**CBL (E3 ubiquitin-protein ligase CBL) in Sus scrofa [A0A286ZQE1]**

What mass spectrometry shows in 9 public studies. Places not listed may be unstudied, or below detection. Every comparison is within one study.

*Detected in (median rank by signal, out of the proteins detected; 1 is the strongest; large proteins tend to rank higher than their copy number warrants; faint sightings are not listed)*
  lung  #2200 of 6100 (1 study)
  airway leukocytes  #1500 of 2400 (1 study)
  peripheral blood mononuclear cells  #1600 of 2800 (1 study)
  lung  #2200 of 4600 (1 study)
  pancreatic ductal organoids  #3100 of 8300 (1 study)
  pituitary gland  #3000 of 6400 (1 study)
  cerebral cortex  #2900 of 4600 (1 study)
  anterior pituitary cells  #3500 of 6400 (1 study)
  pancreas  #4600 of 6900 (1 study)